MOQ_000380 (Aspartate aminotransferase, mitochondrial, putative), Trypanosoma cruzi [K2MVW9]

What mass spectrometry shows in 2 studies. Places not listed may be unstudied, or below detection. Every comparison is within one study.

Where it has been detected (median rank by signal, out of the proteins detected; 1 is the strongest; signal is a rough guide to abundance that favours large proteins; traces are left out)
• cultured cells: #450 of 1900 (1 study)
• cultured cells: #1200 of 2600 (2 studies, 710 to 1700)

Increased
• metacyclic trypomastigotes vs epimastigotes — Trypanosoma cruzi Sylvio X10 metacyclic trypomastigotes purified from culture vs Trypanosoma cruzi Sylvio X10 epimastigotes from axenic culture — 3-fold (n=4)
• amastigotes vs epimastigotes — Trypanosoma cruzi Sylvio X10 amastigotes purified from infected H9-C2 cardiomyocyte cultures vs Trypanosoma cruzi Sylvio X10 epimastigotes from axenic culture — 3.4-fold (n=4)
• cell-derived trypomastigotes vs epimastigotes — Trypanosoma cruzi Sylvio X10 cell culture-derived trypomastigotes from infected H9-C2 cardiomyocyte cultures vs Trypanosoma cruzi Sylvio X10 epimastigotes from axenic culture — 13-fold (n=4)